## Aeromonas bestiarum culture supernatant proteins on chitin versus glucose

Aeromonas bestiarum DSM 13956 was grown in minimal medium on either glucose or amorphous chitin from crab shell, the latter serving as the carbon and nitrogen source. At the growth plateau the cells were removed by centrifugation and the proteins left in the culture fluid were compared by label-free shotgun proteomics. Insoluble chitin must be broken down outside the cell by secreted chitinases before its products can be taken up.

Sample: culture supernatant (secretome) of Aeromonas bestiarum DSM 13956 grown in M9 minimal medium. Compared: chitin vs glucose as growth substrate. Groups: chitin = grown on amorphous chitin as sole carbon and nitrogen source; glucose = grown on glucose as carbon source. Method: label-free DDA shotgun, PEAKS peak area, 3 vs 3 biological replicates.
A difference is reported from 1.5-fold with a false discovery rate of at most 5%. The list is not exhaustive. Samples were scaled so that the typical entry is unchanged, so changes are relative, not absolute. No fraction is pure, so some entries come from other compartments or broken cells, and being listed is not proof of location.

Of 628 proteins tested, 93 were higher and 78 lower in “chitin” than in “glucose”.

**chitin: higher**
  CK910_00070 Chitinase [A0A291U6T4] [130x, q=0.0003]
  CK910_00080 Glycoside hydrolase [A0A291TVA9] [100x, q=9e-05]
  CK910_21730 Alpha-amylase [A0A291U830] [67x, q=0.0003]
  CK910_00075 Peptidase M66 [A0A291U6P7] [33x, q=0.004]
  CK910_19345 Flagellin [A0A291U508] [24x, q=0.0001]
  CK910_19350 Flagellin [A0A291U5E4] [17x, q=0.002]
  CK910_12845 Malate synthase [A0A291U1E3] [17x, q=0.0003]
  CK910_09280 YtfJ family protein [A0A291TZL2] [13x, q=0.02]
  nagB Glucosamine-6-phosphate deaminase [A0A291U4P9] [12x, q=0.01]
  CK910_12730 Flagellar hook protein FlgE [A0A291U1H8] [11x, q=0.0007]
  CK910_18880 Low-specificity L-threonine aldolase [A0A291U4H7] [11x, q=0.009]
  CK910_02230 Bifunctional 2' 3'-cyclic-nucleotide 2'-phosphodiesterase/3'-nucleotidase [A0A291TWK3] [11x, q=0.03]
  CK910_23485 Bifunctional metallophosphatase/5'-nucleotidase [A0A291U720] [10x, q=0.001]
  CK910_19670 Glycerophosphodiester phosphodiesterase [A0A291U585] [10x, q=0.0007]
  ccoO Cytochrome-c oxidase cbb3-type subunit II [A0A291U3K6] [9.3x, q=0.0006]
  mmsA Methylmalonate-semialdehyde dehydrogenase (CoA acylating) [A0A291U470] [8.1x, q=0.002]
  astA Arginine N-succinyltransferase [A0A291U0H4] [7.7x, q=0.03]
  CK910_05855 Glutamine synthetase [A0A291TY36] [7.7x, q=0.005]
  CK910_12840 Isocitrase [A0A291U1K1] [7.6x, q=0.0003]
  actP Cation acetate symporter [A0A291U3I3] [7.5x, q=0.005]
  CK910_03305 C4-dicarboxylate ABC transporter substrate-binding protein [A0A291TWX6] [7.5x, q=0.003]
  acs Acetyl-coenzyme A synthetase [A0A291U0K7] [7.4x, q=9e-05]
  CK910_21010 Uncharacterized protein [A0A291U5U8] [7.3x, q=0.007]
  CK910_03850 Aldehyde dehydrogenase PuuC [A0A291TXN9] [6.5x, q=0.03]
  CK910_17310 Long-chain fatty acid transporter [A0A291U409] [6.4x, q=0.002]
  CK910_16720 Citrate synthase [A0A291U3A0] [6.1x, q=0.002]
  CK910_05050 Lipase [A0A291TY84] [5.7x, q=0.0005]
  gabT 4-aminobutyrate--2-oxoglutarate transaminase [A0A291U1D1] [5.7x, q=0.005]
  CK910_05625 DUF5610 domain-containing protein [A0A291TY97] [5.6x, q=0.03]
  CK910_12220 Toxin [A0A291U142] [5.4x, q=0.01]
  CK910_01415 DUF4432 domain-containing protein [A0A291TVR1] [5.4x, q=0.009]
  tdh L-threonine 3-dehydrogenase [A0A291TYC4] [5.2x, q=0.02]
  CK910_01960 N-acetylglucosamine-binding protein GbpA [A0A291TWD8] [5.2x, q=0.02]
  CK910_06320 Trimethylamine-N-oxide reductase [A0A291TY60] [5.1x, q=0.02]
  CK910_05870 Putrescine-binding periplasmic protein [A0A291TYE0] [4.8x, q=0.007]
  kbl 2-amino-3-ketobutyrate coenzyme A ligase [A0A291TXW4] [4.7x, q=0.02]
  CK910_23115 DNA starvation/stationary phase protection protein [A0A291U7C7] [4.3x, q=0.005]
  CK910_21380 Acyl-coenzyme A dehydrogenase [A0A291U619] [4.2x, q=0.007]
  fadH NADPH-dependent 2 4-dienoyl-CoA reductase [A0A291TZU7] [4.1x, q=0.05]
  tal Transaldolase [A0A291U126] [4.1x, q=0.001]
  fadA 3-ketoacyl-CoA thiolase [A0A291TXV4] [4.1x, q=0.008]
  astB N-succinylarginine dihydrolase [A0A291U0X7] [4x, q=0.01]
  CK910_22085 Aldehyde dehydrogenase [A0A291U5V8] [3.9x, q=0.02]
  CK910_14885 Uncharacterized protein [A0A291U391] [3.9x, q=0.03]
  CK910_03720 Cytochrome c4 [A0A291TXB1] [3.8x, q=0.004]
  CK910_02845 Aerolysin family beta-barrel pore-forming toxin [A0A291TWK7] [3.8x, q=0.03]
  ihfB Integration host factor subunit beta [A0A291U3Y8] [3.7x, q=0.02]
  CK910_07090 Ribosome hibernation promoting factor [A0A291TYX2] [3.5x, q=0.01]
  CK910_15330 AMP-dependent synthetase [A0A291U2K9] [3.5x, q=0.03]
  petA Ubiquinol-cytochrome c reductase iron-sulfur subunit [A0A291TYL9] [3.4x, q=0.03]
  CK910_17800 Acyl-CoA dehydrogenase [A0A291U3Q5] [3.3x, q=0.04]
  CK910_06580 Catalase [A0A291TYB6] [3.3x, q=0.02]
  CK910_12040 Gamma-glutamylputrescine oxidoreductase [A0A291U1T9] [3.2x, q=0.03]
  fadJ Fatty acid oxidation complex subunit alpha FadJ [A0A291U3P8] [3.2x, q=0.03]
  minE Cell division topological specificity factor [A0A291U3R9] [3.1x, q=0.05]
  arcC Carbamate kinase [A0A291TY31] [3x, q=0.04]
  CK910_05095 Leucine ABC transporter subunit substrate-binding protein LivK [A0A291U6T2] [3x, q=0.01]
  CK910_20415 Hemolysin [A0A291U597] [3x, q=0.03]
  atpC ATP synthase epsilon chain [A0A291U7Q7] [3x, q=0.05]
  argF Ornithine carbamoyltransferase [A0A291TY23] [2.8x, q=0.03]
  sdhB Succinate dehydrogenase iron-sulfur subunit [A0A291U327] [2.8x, q=0.02]
  CK910_16640 GlyGly-CTERM sorting domain-containing protein [A0A291U3R4] [2.7x, q=0.02]
  fadB Fatty acid oxidation complex subunit alpha [A0A291TXM0] [2.7x, q=0.007]
  CK910_16485 Ribose ABC transporter substrate-binding protein RbsB [A0A291U2V0] [2.7x, q=0.02]
  CK910_22675 Uncharacterized protein [A0A291U669] [2.5x, q=0.005]
  prpD 2-methylcitrate dehydratase [A0A291U3E3] [2.4x, q=0.01]
  CK910_08680 DNA-binding protein HU-alpha [A0A291TZQ0] [2.3x, q=0.007]
  lpdA Dihydrolipoyl dehydrogenase [A0A291TZD1] [2.3x, q=0.004]
  CK910_05020 Thioredoxin [A0A291TXY1] [2.3x, q=0.03]
  CK910_23180 Autotransporter [A0A291U6F2] [2.2x, q=0.02]
  CK910_21055 Superoxide dismutase [A0A291U5A9] [2.2x, q=0.03]
  sucD Succinate--CoA ligase [A0A291U344] [2.2x, q=0.01]
  CK910_19510 ABC transporter substrate-binding protein [A0A291U4B9] [2x, q=0.03]
  nqrA Na(+)-translocating NADH-quinone reductase subunit A [A0A291U6Q4] [2x, q=0.03]
  CK910_02430 Molecular chaperone [A0A291TWA4] [1.9x, q=0.05]
  CK910_21910 Porin OmpA [A0A291U5Q7] [1.9x, q=0.007]
  CK910_05865 Putrescine-binding periplasmic protein [A0A291TXS9] [1.9x, q=0.03]
  CK910_15510 Succinate dehydrogenase flavoprotein subunit [A0A291U326] [1.8x, q=0.03]
  ndk Nucleoside diphosphate kinase [A0A291U4E6] [1.8x, q=0.05]
  CK910_12075 DNA-binding protein [A0A291U1E1] [1.8x, q=0.05]
  CK910_20405 Alkyl hydroperoxide reductase C [A0A291U5K7] [1.8x, q=0.02]
  atpA ATP synthase subunit alpha [A0A291TY48] [1.8x, q=0.02]
  acnB Aconitate hydratase B [A0A291TYV0] [1.7x, q=0.02]
  CK910_15525 Dihydrolipoyllysine-residue succinyltransferase component of 2-oxoglutarate dehydrogenase complex [A0A291U353] [1.6x, q=0.02]
  sucC Succinate--CoA ligase [A0A291U2D1] [1.6x, q=0.04]
  atpD ATP synthase subunit beta [A0A291TXF3] [1.6x, q=0.03]

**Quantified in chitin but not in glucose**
  CK910_09840 Chitinase [A0A291U6Z3] [3/3 replicates]
  CK910_20330 Beta-N-acetylhexosaminidase [A0A291U507] [3/3 replicates]
  CK910_23275 Outer membrane porin OprD family [A0A291U719] [3/3 replicates]
  CK910_20335 PTS glucose transporter subunit IIBC [A0A291U5N4] [3/3 replicates]
  CK910_11590 Peptide ABC transporter substrate-binding protein [A0A291U0Y6] [3/3 replicates]
  CK910_09835 Nuclease [A0A291U0A0] [3/3 replicates]
  CK910_12340 Secretion protein [A0A291U734] [3/3 replicates]

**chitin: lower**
  CK910_02070 Bifunctional aspartokinase/homoserine dehydrogenase [A0A291TW80] [40x, q=0.001]
  CK910_18075 Phospho-2-dehydro-3-deoxyheptonate aldolase [A0A291U433] [36x, q=0.0001]
  CK910_14850 Aspartokinase [A0A291U2R2] [19x, q=0.003]
  ilvD Dihydroxy-acid dehydratase [A0A291TXS2] [18x, q=0.0003]
  purH Bifunctional purine biosynthesis protein PurH [A0A291TVB5] [17x, q=0.002]
  CK910_22470 [A0A291U5R4] [17x, q=0.0001]
  grpE Protein GrpE [A0A291U147] [16x, q=0.05]
  speA Biosynthetic arginine decarboxylase [A0A291U509] [14x, q=0.002]
  CK910_09910 Cytosol nonspecific dipeptidase [A0A291U030] [14x, q=0.007]
  modA Molybdate ABC transporter substrate-binding protein [A0A291U587] [13x, q=0.04]
  CK910_14805 FAD-dependent oxidoreductase [A0A291U2R4] [9.6x, q=0.01]
  murA UDP-N-acetylglucosamine 1-carboxyvinyltransferase [A0A291TYQ5] [8.7x, q=0.02]
  asnB Asparagine synthase B [A0A291U2G0] [7.9x, q=0.0005]
  CK910_01180 Glutamine ABC transporter substrate-binding protein [A0A291TW19] [7.8x, q=0.001]
  der [A0A291U429] [7.7x, q=0.01]
  argB Acetylglutamate kinase [A0A291TW35] [7.3x, q=0.001]
  ackA Acetate kinase [A0A291TVB4] [6.6x, q=0.007]
  clpV Type VI secretion system ATPase TssH [A0A291U252] [6.4x, q=0.004]
  ftsH ATP-dependent zinc metalloprotease FtsH [A0A291U068] [6.1x, q=0.005]
  gpmI 2 3-bisphosphoglycerate-independent phosphoglycerate mutase [A0A291TWU8] [6.1x, q=0.0001]
  CK910_01015 L-aspartate oxidase [A0A291TVD8] [5.9x, q=0.04]
  CK910_01155 S9 family peptidase [A0A291TVZ4] [5.8x, q=0.04]
  tig Trigger factor [A0A291U3S4] [5.7x, q=0.01]
  pflB Formate acetyltransferase [A0A291U2U3] [5.4x, q=0.0001]
  CK910_21685 Thioredoxin [A0A291U670] [5.3x, q=0.03]
  glnA Glutamine synthetase [A0A291TX90] [5.2x, q=0.0007]
  cysN Sulfate adenylyltransferase subunit 1 [A0A291TZI0] [5.2x, q=0.03]
  CK910_00540 Acetolactate synthase [A0A291TVF0] [4.8x, q=0.0006]
  CK910_13645 Peptidase M35 [A0A291U7T1] [4.7x, q=0.02]
  purD Phosphoribosylamine--glycine ligase [A0A291TVR9] [4.7x, q=0.004]
  ileS Isoleucine--tRNA ligase [A0A291TVQ6] [4.6x, q=0.03]
  gloA Aldoketomutase [A0A291U2Y7] [4.5x, q=0.03]
  ilvC Ketol-acid reductoisomerase (NADP(+)) [A0A291TXL9] [4.2x, q=0.0003]
  argG Argininosuccinate synthase [A0A291TWS4] [4.2x, q=0.005]
  CK910_19465 UDP-N-acetyl-D-mannosamine dehydrogenase [A0A291U4S4] [4.2x, q=0.003]
  dhaL Dihydroxyacetone kinase subunit L [A0A291TYH7] [4.1x, q=0.01]
  hisG ATP phosphoribosyltransferase [A0A291U3U8] [4x, q=0.005]
  leuC 3-isopropylmalate dehydratase large subunit [A0A291TV81] [3.8x, q=0.02]
  thrB Homoserine kinase [A0A291U0Z6] [3.8x, q=0.03]
  asd Aspartate-semialdehyde dehydrogenase [A0A291U337] [3.7x, q=0.01]
  purF Amidophosphoribosyltransferase [A0A291U2M9] [3.5x, q=0.01]
  CK910_22400 Uncharacterized protein [A0A291U6H0] [3.4x, q=0.03]
  CK910_00530 Acetolactate synthase [A0A291TVM4] [3.3x, q=0.01]
  typA 50S ribosomal subunit assembly factor BipA [A0A291TX09] [3.3x, q=0.005]
  hemN Coproporphyrinogen-III oxidase [A0A291TWW9] [3.2x, q=0.05]
  eno Enolase [A0A291TW56] [3.2x, q=0.0005]
  leuS Leucine--tRNA ligase [A0A291U0J5] [3.2x, q=0.02]
  glmU Bifunctional protein GlmU [A0A291TXE8] [3.2x, q=0.03]
  CK910_11945 Threonine synthase [A0A291U0X9] [3.2x, q=0.02]
  ilvE Branched-chain-amino-acid aminotransferase [A0A291TXS3] [3.1x, q=0.002]
  CK910_12830 Uncharacterized protein [A0A291U1S6] [3.1x, q=0.04]
  carA Carbamoyl-phosphate synthase small chain [A0A291U264] [2.9x, q=0.01]
  secB Protein-export protein SecB [A0A291TXI9] [2.9x, q=0.05]
  CK910_16380 Ribonucleoside-diphosphate reductase [A0A291U3J4] [2.9x, q=0.03]
  leuD 3-isopropylmalate dehydratase small subunit [A0A291TVN7] [2.9x, q=0.02]
  metN D-methionine ABC transporter ATP-binding protein [A0A291TV95] [2.9x, q=0.03]
  CK910_14640 Aldehyde-alcohol dehydrogenase [A0A291U1Y9] [2.9x, q=0.0003]
  rne Ribonuclease E [A0A291U3T1] [2.8x, q=0.02]
  CK910_18755 DNA-binding protein [A0A291U4R0] [2.8x, q=0.04]
  ppc Phosphoenolpyruvate carboxylase [A0A291TWH0] [2.7x, q=0.007]
  tolB Tol-Pal system protein TolB [A0A291U056] [2.7x, q=0.02]
  leuB 3-isopropylmalate dehydrogenase [A0A291TVC4] [2.6x, q=0.05]
  CK910_13565 2-oxoglutarate reductase [A0A291U2L1] [2.5x, q=0.006]
  glpK Glycerol kinase [A0A291U572] [2.4x, q=0.01]
  CK910_13690 Glutamate synthase small subunit [A0A291U202] [2.4x, q=0.03]
  CK910_01725 Arginine ABC transporter substrate-binding protein [A0A291TWK5] [2.4x, q=0.006]
  argS Arginine--tRNA ligase [A0A291TYE3] [2.4x, q=0.03]
  CK910_13015 Aminotransferase [A0A291U2B6] [2.3x, q=0.007]
  CK910_09650 Sulfurtransferase [A0A291U073] [2.3x, q=0.05]
  CK910_11935 Bifunctional aspartokinase/homoserine dehydrogenase [A0A291U138] [2.3x, q=0.04]
  aspS Aspartate--tRNA ligase [A0A291U502] [2.2x, q=0.01]
  glgC Glucose-1-phosphate adenylyltransferase [A0A291TYZ9] [2x, q=0.02]
  raiA Ribosomal subunit interface protein [A0A291U5V5] [2x, q=0.02]
  CK910_11825 Phosphoenolpyruvate-protein phosphotransferase [A0A291U0X4] [2x, q=0.02]
  CK910_16680 Phosphohistidine phosphatase [A0A291U3M9] [2x, q=0.03]
  glyA Serine hydroxymethyltransferase [A0A291U0L3] [2x, q=0.005]
  carB Carbamoyl-phosphate synthase large chain [A0A291U1V0] [1.9x, q=0.02]
  gap Glyceraldehyde-3-phosphate dehydrogenase [A0A291TZV8] [1.8x, q=0.03]

The largest increases on chitin are a chitinase, a neighbouring glycoside hydrolase, an alpha-amylase and an M66 peptidase, with a second chitinase and a beta-N-acetylhexosaminidase detected only on chitin; flagellin and flagellar hook protein are also higher. Many of the decreases are cytoplasmic biosynthetic enzymes, which reach the culture fluid mainly through cell lysis, so their changes may reflect cell content or lysis rather than secretion.